Glyoxylate reductase 1 homolog (GLYR1) in Chlorocebus sabaeus

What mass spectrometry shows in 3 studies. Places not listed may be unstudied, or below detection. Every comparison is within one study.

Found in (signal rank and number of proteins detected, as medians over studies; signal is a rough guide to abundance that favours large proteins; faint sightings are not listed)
• COS-7 cells: #2100 of 7900 (1 study)
• Vero E6 cells: #2000 of 4000 (1 study)
• Vero E6 cells (Chlorocebus sabaeus with Severe acute respiratory syndrome coronavirus 2): #2100 of 4300 (2 studies, 1900 to 2200)